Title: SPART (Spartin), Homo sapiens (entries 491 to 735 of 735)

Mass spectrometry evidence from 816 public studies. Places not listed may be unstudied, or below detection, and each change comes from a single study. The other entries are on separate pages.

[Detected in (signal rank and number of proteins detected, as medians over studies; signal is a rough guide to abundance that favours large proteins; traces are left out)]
* NALM-6 cells | rank 5400 of 8100 (1 study)
* H441 cells | rank 5300 of 7600 (1 study)
* lymphoma cell lines | rank 6000 of 9100 (1 study)

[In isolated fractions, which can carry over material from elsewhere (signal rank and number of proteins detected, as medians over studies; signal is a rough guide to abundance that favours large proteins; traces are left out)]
* HEK293T cells, gel filtration complex fractions | rank 400 of 1500 (1 study)
* rhabdomyosarcoma cells, membranes | rank 690 of 4500 (1 study)
* THP-1 macrophages, lipid droplets | rank 420 of 1600 (1 study)
* fibroblasts, cytosol | rank 870 of 6100 (1 study)
* IMR-90 cells, insoluble fraction | rank 960 of 7300 (1 study)
* spinal cord, synaptoneurosomes | rank 840 of 5500 (1 study)
* K562 cells, lysosomal insoluble fraction | rank 700 of 3600 (1 study)
* fibroblasts, cytosol (Homo sapiens with Murine respirovirus) | rank 940 of 5900 (1 study)
* fibroblasts, organelles (Homo sapiens with Murine respirovirus) | rank 1100 of 6700 (1 study)
* HEK293T cells, extracellular vesicles | rank 890 of 4200 (1 study)
* fibroblasts, organelles | rank 1200 of 6700 (1 study)
* myoblasts, membranes | rank 820 of 3000 (1 study)
* cerebral cortex, synaptoneurosomes | rank 1200 of 5400 (1 study)
* HEK293 cells, soluble fraction | rank 1000 of 4200 (1 study)
* iPSC-derived astrocytes, culture medium | rank 900 of 3100 (1 study)
* HEK293T cells, REEP5-positive ER membrane vesicles | rank 1000 of 3700 (1 study)
* foreskin fibroblasts, cytoplasm | rank 1400 of 5900 (1 study)
* HEK293T cells, microsomes | rank 1800 of 6400 (1 study)
* A549 cells, late endosomes (Homo sapiens with Influenza A virus) | rank 2000 of 7200 (1 study)
* IMR-90 cells, soluble fraction | rank 2100 of 7100 (1 study)
* angular gyrus, sarkosyl-insoluble fraction | rank 2200 of 7500 (1 study)

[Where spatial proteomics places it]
* cytosol | U2OS cells, NCI-H2009 cells, SGBS adipocytes
* actin cytoskeleton, cytosol | HEK293 cells
* cytoplasm | MRC-5 cells

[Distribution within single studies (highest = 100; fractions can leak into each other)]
* bone cancer cell lines 100, pleura cancer cell lines 83, kidney cancer cell lines 76, skin cancer cell lines 67, down to large intestine cancer cell lines 10
* BT-549 cells 100, HCC1187 cells 99, HCC1569 cells 46, LCC2 cells 36, down to HCC1937 cells 19
* SUM149PT cells 100, HCC38 cells 93, MDA-MB-157 cells 47, T47D cells 39, down to HCC1419 cells 27
* BT-549 cells 100, MDA-MB-231 cells 61, HCC1599 cells 55, HCC2157 cells 41, down to MDA-MB-468 cells 19
* liver sinusoidal endothelial cells 100, hepatic stellate cells 92, Kupffer cells 38
* foreskin fibroblasts 100, induced pluripotent stem cells 91, embryoid bodies 53
* induced pluripotent stem cells 100, HT-29 cells 5, RKO cells 2
* A-498 cells 100, ACHN cells 53, Caki-1 cells 51, Caki-2 cells 16, down to ECRF24 cells 9
* SIG-M5 cells 100, OCI-AML5 cells 92, PLB-985 cells 88, U-937 cells 88, down to ML-2 cells 8
* SEM cells 100, Kasumi-2 cells 74, COG-LL-394h cells 74, NALL-1 cells 57, down to 697 cells 9
* KYSE-270 cells 100, SU.86.86 cells 63, COR-L24 cells 48, TT cells 37
* HEK293T cells 100, SK-N-AS cells 81, CAL-33 cells 25, Jurkat cells 22
* RPE1 cells 100, HEK293T cells 91, U2OS cells 34, HCT116 cells 5
* HLF cells 100, PH5CH hepatocytes 94, SNU-182 cells 89, PLC/PRF/5 cells 73, down to Huh7 cells 1
* SK-MEL-147 cells 100, NCI-H2030 cells 88, SK-MEL-2 cells 49, LPS141 cells 47, down to MCF7 cells 8
* PANC-1 cells 100, SW1990 cells 35, HPAC cells 6, MIA PaCa-2 cells 2
* PH5CH-LTm cells 100, HLF cells 92, PH5CH cells 86, SNU-182 cells 82, down to Huh7 cells 1
* KURAMOCHI cells 100, JHOC-5 cells 85, ES-2 cells 74, CaOV3 cells 59, down to A2780 cells 11
* fractions of neural stem cells: cytosol 100, whole 95, nucleus 36
* NOMO-1 cells 100, MOLM-16 cells 64, K562 cells 37

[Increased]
* human A549 lung carcinoma cells | PRDX6 knockdown vs control siRNA, both with 4 Gy ionizing radiation | 1.6-fold (n=3)
* primary B cells isolated from human peripheral blood and cultured | EBV infection (2 days) vs uninfected | 1.7-fold (n=3)
* cultured human cells (FamC set) | Torin plus ATR inhibitor vs Torin alone | 1.5-fold (n=4)
* cultured human cells | STM METTL3 inhibitor vs DMSO | 1.6-fold (n=4)
* human neocortex-derived neuroepithelial stem cell cultures | 30 days of differentiation vs undifferentiated stem cells | 1.9-fold (n=3)
* human neocortex-derived neuroepithelial stem cell cultures | 60 days of differentiation vs undifferentiated stem cells | 1.6-fold (n=3)
* human neocortex-derived neuroepithelial stem cell cultures | 90 days of differentiation vs undifferentiated stem cells | 2-fold (n=3)
* human HCC827 lung adenocarcinoma cells | gefitinib-resistant HCC827/GR vs parental HCC827 | 2.3-fold (n=3)
* crude chromatin fraction of human HEK293 cells | heat shock vs control | 1.8-fold (n=3)
* human HEK293 Flp-In T-REx cells with tetracycline-induced KRAS-APEX2 fusion | KRAS G12D vs wild-type KRAS expression | 1.5-fold (n=3)
* lysosomes purified from human HEK293T cells | LYSET knockout vs wild type | 2.1-fold (n=3)
* hepatic progenitor cells (day 9 of differentiation) derived from human embryonic stem cells | HNF4A DNA-binding domain deletion vs wild type, at day 9 | 1.6-fold (n=4)
* H9 human embryonic stem cells differentiating into induced neurons by NGN2 induction | day 1 vs day 0 of neuronal differentiation | 1.7-fold (n=2)
* H9 human embryonic stem cells differentiating into induced neurons by NGN2 induction | day 4 vs day 0 of neuronal differentiation | 1.5-fold (n=2)
* H9 human embryonic stem cells differentiating into induced neurons by NGN2 induction | day 6 vs day 0 of neuronal differentiation | 2-fold (n=2)
* human Ff-I01 iPSCs differentiated into hepatocyte-like cells in 2D culture | day 4 of differentiation vs day 0 iPSCs | 1.5-fold (n=2)
* human Ff-I01 iPSCs differentiated into hepatocyte-like cells in 2D culture | day 11 of differentiation vs day 0 iPSCs | 1.9-fold (n=3)
* human Ff-I01 iPSCs differentiated into hepatocyte-like cells in 2D culture | day 13 of differentiation vs day 0 iPSCs | 2.3-fold (n=3)
* human Ff-I01 iPSCs differentiated into hepatocyte-like cells in 2D culture | day 21 of differentiation vs day 0 iPSCs | 1.3-fold (n=3)
* human K029A melanoma cells | pitavastatin plus GGPP vs pitavastatin alone, in BRAF-inhibitor resistant cells | 1.5-fold (n=3)
* lysosomes isolated by Lyso-IP from human K562 CRISPRi cells (total lysosomal extract) | MYLIP knockdown vs non-targeting control | 2.2-fold (n=3)
* lysosomes isolated by Lyso-IP from human K562 CRISPRi cells (total lysosomal extract) | ATP6V1E1 knockdown vs non-targeting control | 2.7-fold (n=3)
* immortalized human KM155C25 skeletal muscle satellite cells | differentiation day 3 (72 h) vs proliferating myoblasts (day -1) | 1.3-fold (n=3)
* immortalized human KM155C25 skeletal muscle satellite cells | differentiation day 4 (96 h) vs proliferating myoblasts (day -1) | 1.4-fold (n=3)
* human MCF-7 breast cancer cells | FGF2 (24 h) vs control | 2.8-fold (n=3)
* human MCF-7 breast cancer cells | FGF4 (24 h) vs control | 2.3-fold (n=3)
* primary human myotubes differentiated in culture from skeletal muscle myoblasts in serum-free medium | IGF1 supplementation vs none, day 3 of differentiation | 1.5-fold (n=4)
* primary human myotubes differentiated in culture from skeletal muscle myoblasts in serum-free medium | IGF1 supplementation vs none, day 9 of differentiation | 1.6-fold (n=4)
* human OCI-Ly18 diffuse large B cell lymphoma cells | EZH2 inhibitor vs DMSO | 1.5-fold (n=4)
* human OCI-Ly18 diffuse large B cell lymphoma cells | DOT1L inhibitor plus EZH2 inhibitor vs DMSO | 1.7-fold (n=4)
* human OPM2 multiple myeloma cells | 3 nM carfilzomib (16 h) vs DMSO | 1.3-fold (n=3)
* human ReNcell neural stem cells differentiated into neurons | day 18 vs day 0 of neuronal induction, 2D culture | 1.4-fold (n=2)
* human SH-SY5Y neuroblastoma cells | FT671 vs DMSO, undifferentiated | 1.7-fold (n=3)
* human pluripotent stem cells differentiating into cerebral organoids | 8 days vs 0 min of differentiation | 1.8-fold (n=4)
* in vitro stimulated primary human T cells | chronic vs acute stimulation at day 8 | 2.9-fold (n=3)
* human WI-38 fibroblasts replicatively senescent at population doubling level 68 | RAD23B siRNA vs non-targeting control siRNA, in replicatively senescent cells | 1.7-fold (n=4)

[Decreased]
* human A375 melanoma cells | CR-1-31-B (10 nM, 36 h) vs DMSO | 1.5-fold (n=4)
* BRAF-inhibitor-resistant human A375R melanoma cells selected with PLX4032 | CR-1-31-B (10 nM, 36 h) vs DMSO | 1.9-fold (n=4)
* human A549 cells | PR8 wild-type influenza A virus infection vs mock | 1.8-fold (n=6)
* human A549 cells | PR8 virus with NS1 F103/M106 infection vs mock | 1.7-fold (n=6)
* primary B cells isolated from human peripheral blood and cultured | EBV infection (14 days) vs uninfected | 2.4-fold (n=3)
* primary B cells isolated from human peripheral blood and cultured | EBV infection (28 days) vs uninfected | 3.1-fold (n=3)
* brain organoids derived from human induced pluripotent stem cells | prototypic OROV BeAn infection vs mock | 1.8-fold (n=3)
* human cerebral organoids derived from stem cells | day 25 vs day 0 of differentiation | 1.7-fold (n=4)
* human cerebral organoids derived from stem cells | day 43 vs day 0 of differentiation | 2.3-fold (n=4)
* human cerebral organoids derived from stem cells | day 70 vs day 0 of differentiation | 2.5-fold (n=4)
* human cerebral organoids derived from stem cells | day 120 vs day 0 of differentiation | 2.2-fold (n=4)
* 10-week cortical organoids differentiated from human induced pluripotent stem cells vs human induced pluripotent stem cells (UCLiOO017-A-1 line) | cortical organoids (IDMA medium) vs undifferentiated iPSCs | 27-fold (n=3)
* cultured human cells (FamC set) | Torin vs DMSO | 1.6-fold (n=4)
* human neural stem cells differentiated in culture for 14 days vs human neural stem cells in culture | 14 days of differentiation (PBS) vs undifferentiated | 1.5-fold (n=3)
* embryoid bodies differentiated from human hi12 iPSCs vs human hi12 induced pluripotent stem cells | embryoid bodies vs iPSCs | 1.7-fold (n=3)
* embryoid bodies differentiated from human HS980 embryonic stem cells vs human HS980 embryonic stem cells | embryoid body differentiation vs undifferentiated stem cells | 1.4-fold (n=3)
* microdissected parenchymal regions of pancreas from pancreatic ductal adenocarcinoma patients | neoplastic parenchyma vs histologically healthy acinar parenchyma | 1.8-fold (n=9)
* laser-microdissected epithelial cells from human fallopian tube lesions and high-grade serous carcinoma | invasive carcinoma vs FOXJ1-negative epithelium | 1.5-fold (n=6)
* human HEK293 cells | MRPS27 knockout vs wild type | 1.6-fold (n=4)
* human HEK293 cells | MRPS31 knockout vs wild type | 1.8-fold (n=4)
* human HEK293 wild-type cells | hypoxia (1% O2, 1 week) vs normoxia (21% O2) | 1.7-fold (n=3)
* human HEK293T cells | TIMMDC1 knockout vs wild type | 1.8-fold (n=3)
* AIFM1 complex size-exclusion fractions (100-200 kDa) of lysates from human HEK293T cells | AIFM1 knockout vs wild type | 1.7-fold (n=4)
* human HEK293T cells | cysteine-free medium vs complete medium (24 h) | 1.5-fold (n=4)
* human HepG2 cells | simvastatin (25 µM, 48 h) vs vehicle control | 2.7-fold (n=3, technical repeats)
* human HFFF-TERT telomerase-immortalised foreskin fibroblasts | MVA infection (18 h) vs mock-infected | 1.3-fold (n=2)
* human HL-60 acute myeloid leukemia cells | venetoclax-azacitidine resistant subline vs parental | 1.9-fold (n=4)
* induced hepatocytes differentiated from human iPSCs in culture vs human induced pluripotent stem cells | induced hepatocytes vs iPSCs, both control | 2.1-fold (n=5)
* human iPSC-derived NGN2-induced glutamatergic neurons | differentiation time point 10 vs time point 1 | 2.5-fold (n=2)
* H9 human embryonic stem cells differentiating into induced neurons by NGN2 induction | day 8 vs day 0 of neuronal differentiation | 1.5-fold (n=2)
* H9 human embryonic stem cells differentiating into induced neurons by NGN2 induction | day 10 vs day 0 of neuronal differentiation | 2.2-fold (n=2)
* human iPSC-derived cells carrying doxycycline-inducible NGN2, cultured feeder-free | day 7 of neuronal induction vs undifferentiated iPSCs | 17-fold (n=3)
* human iPSC-derived cells carrying doxycycline-inducible NGN2, cultured feeder-free | day 14 of neuronal induction vs undifferentiated iPSCs | 14-fold (n=3)
* infrarenal abdominal aorta tissue from human adults | aneurysm tissue without thrombus vs control aorta | 2.8-fold (n=5)
* human iPSC-derived cardiomyocytes | day 60 vs day 5 of maturation, wild type | 1.8-fold (n=3)
* human induced pluripotent stem cells differentiated into keratinocytes in culture | day 17 of differentiation vs day 0 | 1.6-fold (n=5)
* human KOLF2.1J iPSCs differentiated into neurons in culture | day 3 of neuronal differentiation vs undifferentiated iPSCs | 4.8-fold (n=5)
* human KOLF2.1J iPSCs differentiated into neurons in culture | day 7 of neuronal differentiation vs undifferentiated iPSCs | quantified only in day 0 (n=5)
* human KOLF2.1J iPSCs differentiated into neurons in culture | day 14 of neuronal differentiation vs undifferentiated iPSCs | quantified only in day 0 (n=5)
* human KOLF2.1J iPSCs differentiated into neurons in culture | day 21 of neuronal differentiation vs undifferentiated iPSCs | quantified only in day 0 (n=5)
* human KOLF2.1J iPSCs differentiated into neurons in culture | day 28 of neuronal differentiation vs undifferentiated iPSCs | 10-fold (n=5)
* human NGN3-inducible iPSC-derived neurons (NGN3m line) differentiated in culture | day 1 vs day 0 of doxycycline-induced NGN3 differentiation | 2-fold (n=3)
* human NGN3-inducible iPSC-derived neurons (NGN3m line) differentiated in culture | day 3 vs day 0 of doxycycline-induced NGN3 differentiation | 4.2-fold (n=3)
* human NGN3-inducible iPSC-derived neurons (NGN3m line) differentiated in culture | day 5 vs day 0 of doxycycline-induced NGN3 differentiation | quantified only in Day 0 (n=3)
* human Ff-I01 iPSCs differentiated into hepatocyte-like cells in 2D culture | day 17 of differentiation vs day 0 iPSCs | 1.6-fold (n=2)
* human K029A melanoma cells | pitavastatin (24 h) vs DMSO, in BRAF-inhibitor resistant cells | 1.7-fold (n=3)
* human K029A melanoma cells | chronic BRAF-inhibitor resistant vs parental, both DMSO-treated | 1.3-fold (n=3)
* chronically BRAF-inhibitor adapted human K029A melanoma cells | pitavastatin (24 h) vs DMSO, in LacZ-expressing cells | 1.5-fold (n=3)
* fresh-frozen tumour tissue from patients with liver or bile duct cancers | hepatocellular carcinoma vs intrahepatic cholangiocarcinoma on normal liver | 8.1-fold (n=6)
* human LNCaP prostate cancer cells vs human RWPE-1 benign prostate epithelial cells | LNCaP prostate cancer cells vs benign RWPE-1 cells, both in MEM | quantified only in RWPE-1 MEM (n=3)
* human LUHMES cells differentiated towards neurons in culture | day 15 of differentiation vs day 0, wild type | 2.2-fold (n=3)
* human MCF7 breast cancer cells | long-term estrogen-deprived (LTED) vs parental, both serum-starved and unstimulated | 3.7-fold (n=3)
* human MCF7 breast cancer cells | tamoxifen-resistant (TAMR) vs parental, both serum-starved and unstimulated | 3.5-fold (n=3)
* human MCF7 breast cancer cells | long-term estrogen-deprived (LTED) cells in their own estrogen-free medium vs parental cells in normal medium | 3.5-fold (n=3)
* human MCF7 breast cancer cells | tamoxifen-resistant (TAMR) cells with 4-hydroxytamoxifen vs parental cells in normal medium | 4.9-fold (n=3)
* human MCF7 breast cancer cells | long-term estrogen deprivation vs parental regular medium | 4.1-fold (n=3)
* serum-free culture medium of human MDA-MB-231 breast cancer cells | palbociclib (7 days) vs DMSO | 1.6-fold (n=3)
* WHO grade I meningioma tumour tissue from patients | formalin-fixed paraffin-embedded vs fresh frozen preservation | 1.6-fold (n=8)
* human MOLM-14 acute myeloid leukemia cells | 100 nM crenolanib vs DMSO control | 2-fold (n=3)
* human MOLM-14 acute myeloid leukemia cells | crenolanib plus HPI-1 combination vs DMSO control | 1.5-fold (n=3)
* extracellular vesicles secreted by human MOLM-14 acute myeloid leukemia cells | 100 nM crenolanib vs DMSO control | 2.3-fold (n=3)
* extracellular vesicles secreted by human MOLM-14 acute myeloid leukemia cells | 10 nM crenolanib plus 50 nM HPI-1 vs DMSO control | 2.1-fold (n=3)
* human NB1 neuroblastoma cells | ALKAL2 with lorlatinib vs ALKAL2 alone, 24 h | 1.4-fold (n=2)
* 3D neural stem cell spheroids derived from human SBAD2 iPSCs by neural induction vs human SBAD2 induced pluripotent stem cells | day 21 neural stem cells vs day 0 iPSCs | 2.9-fold (n=5)
* human OMM2.5 uveal melanoma cells expressing Cas9 with a doxycycline-inducible CDS2 sgRNA | doxycycline-induced CDS2 knockout vs DMSO vehicle | 1.7-fold (n=3)
* human PaTu-8988T pancreatic cancer cells | 5 uM brequinar (24 h) vs DMSO | 1.7-fold (n=3)
* human PC3 prostate cancer cells vs human RWPE-1 benign prostate epithelial cells | PC3 prostate cancer cells vs benign RWPE-1 cells, both in MEM | 3.5-fold (n=3)
* human RPE1 cells | RAB18 knockout vs wild type | 2-fold (n=3)
* human SH-SY5Y neuroblastoma cells | differentiated vs undifferentiated, wild type | 1.9-fold (n=3)
* full-thickness skin biopsies from leg wounds of healthy older adults | 2 days after wounding vs 1 day after wounding | 2.4-fold (n=14)
* full-thickness skin biopsies from leg wounds of healthy older adults | 7 days after wounding vs 1 day after wounding | 2.4-fold (n=14)
* human SUM159 breast cancer cells | MZ1-resistant vs parental | 4-fold (n=4)
* human T24 bladder cancer cells | 300 nM violacein (24 h) vs DMSO vehicle | 1.7-fold (n=5)
* human THP-1 cells | Semliki Forest virus infection vs mock | 2.2-fold (n=4)
* PMA-differentiated human THP-1 macrophages vs human THP-1 cells | PMA-differentiated M0 macrophages vs undifferentiated THP-1 monocytes | 3.3-fold (n=3)
* human naive pluripotent stem cells differentiated in 2D culture toward trophectoderm | 2% DMSO vs N2B27 medium without DMSO | 1.6-fold
* human U1 promonocytic cells latently infected with HIV-1 | prostratin vs untreated | 1.6-fold (n=3)
* human U1 promonocytic cells latently infected with HIV-1 | DON vs untreated | 1.7-fold (n=3)
* human U1 promonocytic cells latently infected with HIV-1 | DON plus prostratin vs untreated | 1.9-fold (n=3)
* human U937 promonocytic cells | DON vs untreated | 1.4-fold (n=3)
* human U937 promonocytic cells | DON plus prostratin vs untreated | 1.4-fold (n=3)
* tissue-engineered human veins | reconditioning with whole blood vs decellularized | 1.4-fold (n=15)

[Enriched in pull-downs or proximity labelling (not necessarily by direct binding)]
* anti-FLAG pull-downs from human 293FT cells | FLAG-SPSB1 pull-down vs empty vector pull-down | quantified only in SPSB1 bait (n=4)
* anti-p62 immunoprecipitates from human A549 cells vs IgG control immunoprecipitates from human A549 cells | p62 pull-down vs IgG control, untreated cells | 5.7-fold (n=4)
* PhastID proximity-labeling streptavidin pull-downs from human A549 cells | wild-type KRAS PhastID pull-down vs no-bait control | 28-fold (n=3)
* PhastID proximity-labeling streptavidin pull-downs from human A549 cells | KRAS G12C PhastID pull-down vs no-bait control | 28-fold (n=3)
* PhastID proximity-labeling streptavidin pull-downs from human A549 cells | KRAS G12D PhastID pull-down vs no-bait control | 20-fold (n=3)
* PhastID proximity-labeling streptavidin pull-downs from human A549 cells | KRAS G12V PhastID pull-down vs no-bait control | 19-fold (n=3)
* streptavidin pull-downs of biotinylated proteins from human cells expressing TurboID constructs | TurboID-KCNK3 pull-down vs YFP or empty-vector control | 2.6-fold (n=4)
* miniTURBO proximity-labeling pull-downs from human cells stably expressing HA-miniTURBO constructs | C-terminally tagged ULK1 proximity labeling vs HA-miniTURBO-GFP | 2.1-fold (n=3)
* streptavidin pull-downs from human cells expressing miniTurbo-OPTN-GFP | biotin labeling vs no biotin, both after bafilomycin A1 pretreatment | 20-fold (n=4)
* streptavidin pull-downs of biotinylated proteins from human HAP1 cells | TurboID-PARP7 pull-down vs parental cells without TurboID | 29-fold (n=3)
* streptavidin pull-downs of biotinylated proteins from human T-REx Flp-In HEK293 cells expressing Flag-miniTurbo | miniTurbo-NEDD4-1 proximity labeling vs miniTurbo alone | 2.4-fold (n=2)
* streptavidin pull-downs of biotinylated proteins from human HEK293 Flp-In T-REx cells expressing FLAG-TurboID constructs | RNPS1 C-terminal deletion-TurboID vs NLS-TurboID control | 2.4-fold (n=4)
* streptavidin pull-downs of biotinylated proteins from human HEK293 Flp-In T-REx cells expressing FLAG-TurboID constructs | RNPS1 RRM-TurboID vs NLS-TurboID control | 2.7-fold (n=4)
* streptavidin pull-downs of biotinylated proteins from human Flp-In T-REx HEK293 cells | TurboID-SCAPER pull-down vs untagged cells, both with combretastatin A4 | 2.1-fold (n=2)
* streptavidin pull-downs of biotinylated proteins from human HEK293 DPP9 knockout Flp-In T-REx cells | HA-miniTurboID-DPP9 S730A pull-down vs cells without bait, both with thapsigargin | 24-fold (n=2)
* human HEK293T cells, nucleus proximity-labeling samples | BmTyr with Cu labeling vs untransfected | quantified only in BmTyr Cu (n=3)
* antibody-guided proximity-labeling pull-downs from human HEK293T cells | anti-SSBP1 antibody vs control IgG | 6.6-fold (n=3)
* antibody-guided proximity-labeling pull-downs from human HEK293T cells | anti-TOMM20 antibody vs control IgG | 8.8-fold (n=3)
* Strep affinity pull-downs from human HEK293T cells | TwinStrep-AMPK alpha1 pull-down vs vector control pull-down | 4-fold (n=3)
* Strep-Tactin pull-downs from human HEK293T cell lysate | ubiquitin pull-down vs empty beads | quantified only in ubiquitin (n=3)
* Strep-Tactin pull-downs from human HEK293T whole cell extract | Strep-tagged ubiquitin pull-down vs empty beads | 19-fold (n=3)
* human 293T cells expressing APEX2 alone or APEX2-tagged ER exit site components | APEX2-SEC12 vs APEX2 alone, in parental cells | quantified only in PAR SEC12 (n=4)
* human 293T cells expressing APEX2 alone or APEX2-tagged ER exit site components | APEX2-SEC13 vs APEX2 alone, in parental cells | quantified only in PAR SEC13 (n=4)
* human 293T cells expressing APEX2 alone or APEX2-tagged ER exit site components | APEX2-SEC12 vs APEX2 alone, in TECPR2 mutant cells | 9.2-fold (n=4)
* human 293T cells expressing APEX2 alone or APEX2-tagged ER exit site components | APEX2-SEC13 vs APEX2 alone, in TECPR2 mutant cells | 11-fold (n=4); this study has 5 more such comparisons
* streptavidin pull-downs from human HEK293T cells | miniTurbo-CSNK1G1 (30 min biotin) vs miniTurbo-V5 alone (60 min biotin) | 4.7-fold (n=3)
* streptavidin pull-downs from human HEK293T (Flp-In T-REx 293) cells with tetracycline-induced expression of the biotin ligase BirA*, grown with biotin | PSMC2-BirA* pull-down vs BirA* alone | 4.6-fold (n=4)
* streptavidin pull-downs of biotinylated proteins from human HEK293T cells | APEX2-HspB2 with equimolar HspB3 vs APEX2-NLS control | 2.7-fold (n=2)
* BioID streptavidin pull-downs from human HEK293T cells | TRMT112-BirA* pull-down vs BirA* alone | 3-fold (n=5)
* pull-downs of SFB-tagged proteins from human HEK293T cells | SFB-FAM134B pull-down vs SFB-empty pull-down, both with non-targeting siRNA | 2-fold (n=3)
* streptavidin pull-downs of biotinylated proteins from human HEK-293T cells transduced with lentiviral constructs | TurboID::SQSTM1 pull-down vs TurboID alone | 9.8-fold (n=4)
* BioID2 streptavidin pull-downs from human HEK293T cells | BioID2-LRRK2 pull-down vs BioID2 tag alone | 2.6-fold (n=9)
* streptavidin pull-downs of biotinylated proteins from human HEK293T cells | split TurboID tau repeat domain proximity labeling vs mock transfection | quantified only in split TurboID TauRD (n=6)
* anti-Flag pull-downs from human HEK293T cells | Flag-p62 pull-down vs empty vector pull-down | quantified only in Flag-p62 (n=3)
* anti-FLAG pull-downs from mitochondria of human HEK293T cells | TOMM22-FLAG pull-down vs empty vector pull-down | quantified only in TOMM22-FLAG (n=4)
* anti-FLAG pull-downs from mitochondria of human HEK293T cells | TOMM22-FLAG pull-down vs empty vector pull-down, both after tBu-PhoX crosslinking | quantified only in TOMM22-FLAG crosslinked (n=5)
* streptavidin pull-downs of biotinylated proteins from human Jurkat T cells | Kv1.3-TurboID fusion pull-down vs non-TurboID control pull-down | quantified only in Kv1.3-TurboID (n=3)
* streptavidin pull-downs from human SH-SY5Y cells stably expressing myc-APEX2-CCNF | APEX2-CCNF biotinylation with biotin-phenol vs without biotin-phenol | 6.5-fold (n=3)
* anti-GFP pull-downs from human U2OS cells | GFP-FAM134B pull-down vs GFP alone | 2-fold (n=3)

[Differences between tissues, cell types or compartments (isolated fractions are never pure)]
* Homo sapiens A549 cells | late vs early endosomes, infected without amphotericin B | 1.6-fold higher (n=3)
* Homo sapiens | cancer-associated fibroblasts vs cancer cell lines | 20-fold higher (n=3)
* Homo sapiens cultured cells | nucleus vs cytoplasm in mock-infected cells | 20-fold lower (n=4)
* Homo sapiens | cultured fibroblasts vs cultured keratinocytes | 4.4-fold higher (n=5)
* Homo sapiens | embryonic stem cells vs foreskin fibroblasts | 3.1-fold higher (n=3)
* Homo sapiens | foreskin fibroblasts vs H9 embryonic stem cells | 1.5-fold higher (n=3)
* Homo sapiens | foreskin fibroblasts vs HS980 embryonic stem cells | 1.5-fold lower (n=3)
* Homo sapiens foreskin fibroblasts | nuclear vs cytoplasmic fraction, mock-infected | 3.8-fold lower (n=3)
* Homo sapiens HEK293F cells | nuclear fraction vs cytoplasmic fraction | 2-fold lower (n=4)
* Homo sapiens | HepG2 cells vs PH5CH hepatocytes | 3.5-fold lower (n=3)
* Homo sapiens | HT-29 cells vs iPSCs | 18-fold lower (n=3)
* Homo sapiens | Huh-7 Lunet hepatoma cells vs HEK293 cells | quantified only in HEK293 (n=4)
* Homo sapiens | HUVECs vs iPSCs | 2.2-fold higher (n=3)
* Homo sapiens | hiPS cells vs HEK293 cells, both carrying inducible KRAB-dCas9 | 2.8-fold higher (n=3)
* Homo sapiens | KURAMOCHI vs OVSAHO cells | 6.5-fold higher (n=6)
* Homo sapiens | KURAMOCHI vs NIHOVCAR3 cells | 3.8-fold higher (n=6)
* Homo sapiens | KURAMOCHI vs CAOV3 cells | 1.7-fold higher (n=6)
* Homo sapiens | low-density vs normal-density neutrophils, both from G-CSF-treated donors | 3.5-fold higher (n=6)
* human neural stem cells | nucleus vs whole cell input | 2.2-fold lower (n=4)
* human neural stem cells | nucleus vs cytosol | 2.5-fold lower (n=4)
* Homo sapiens | hSYN1::dTomato+ neurons vs SOX2::EGFP+ progenitors at day 40 | 2.7-fold lower (n=3)
* Homo sapiens | hSYN1::dTomato+ neurons vs SOX2::EGFP+ progenitors at day 60 | 2.9-fold lower (n=3)
* Homo sapiens | hSYN1::dTomato+ neurons vs SOX2::EGFP+ progenitors at day 90 | 2.7-fold lower (n=3)
* Homo sapiens | hSYN1::dTomato+ neurons vs SOX2::EGFP+ progenitors at day 120 | 2.2-fold lower (n=3)
* Homo sapiens | RKO cells vs iPSCs | 50-fold lower (n=3)

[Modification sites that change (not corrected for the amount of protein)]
* K481 acetylation (Q8N0X7): human HAP1 cells | HDAC3 knockout with catalytically inactive HDAC3 vs wild type | 1.4-fold lower (n=3)
* S102 phosphorylation (Q8N0X7): human PANC-1 pancreatic carcinoma cells | vvDD-IL2 vaccinia virus infection vs mock | 1.6-fold higher (n=4)
* S102 phosphorylation (Q8N0X7): human retinal pigment epithelial cells | USP7 inhibitor (4 h) vs untreated | 1.6-fold higher (n=2)
* S102 phosphorylation (Q8N0X7): human retinal pigment epithelial cells | okadaic acid vs untreated | 5.5-fold higher (n=3)
* S393 phosphorylation (Q8N0X7): differentiated human SGBS adipocytes at day 12 | 2 µM rosiglitazone vs solvent control | 5.7-fold lower (n=4)
* S393 phosphorylation (Q8N0X7): differentiated human SGBS adipocytes at day 12 vs human SGBS preadipocytes | differentiated adipocytes (solvent) vs preadipocytes | 9.8-fold higher (n=4)
* S470 phosphorylation (Q8N0X7): human A549 cells | HBSS starvation (1 h) vs fed DMEM | 2.3-fold lower (n=6)
* S470 phosphorylation (Q8N0X7): human D425 medulloblastoma cells | bFGF (50 ng/ml, 5 min) vs PBS, both with DMSO pretreatment | 1.4-fold higher (n=3)
* S470 phosphorylation (Q8N0X7): human RPE1 epithelial cells | DYRK1B-SFB overexpression (doxycycline, 36 h) vs DYRK1B control line | 1.4-fold higher (n=2)
* S524 phosphorylation (Q8N0X7): human retinal pigment epithelial cells | USP7 inhibitor (2 h) vs untreated | 2-fold higher (n=3)
* S524 phosphorylation (Q8N0X7): human retinal pigment epithelial cells | USP7 inhibitor (4 h) vs untreated | 2.2-fold higher (n=2)
* S524 phosphorylation (Q8N0X7): human retinal pigment epithelial cells | okadaic acid vs untreated | 7.6-fold higher (n=3)
* S58 phosphorylation (Q8N0X7): human retinal pigment epithelial cells | USP7 inhibitor (2 h) vs untreated | 1.4-fold higher (n=3)
* S58 phosphorylation (Q8N0X7): human retinal pigment epithelial cells | USP7 inhibitor (4 h) vs untreated | 1.8-fold higher (n=2)
* S58 phosphorylation (Q8N0X7): human retinal pigment epithelial cells | okadaic acid vs untreated | 3.7-fold higher (n=3)
* T618 phosphorylation (Q8N0X7): human cardiac myocytes (HCM) in culture | 10% serum (10 min) vs untreated | 39-fold higher (n=4)